## NCU00770 ARM repeat-containing protein, Neurospora crassa

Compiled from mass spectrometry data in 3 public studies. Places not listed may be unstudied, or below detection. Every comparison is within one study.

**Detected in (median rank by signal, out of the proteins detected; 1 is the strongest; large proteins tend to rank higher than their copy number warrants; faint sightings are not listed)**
mycelium | #1000 of 3600 (1 study)
cultured cells | #1100 of 3200 (2 studies, 750 to 1500)
conidia | #1500 of 3600 (1 study)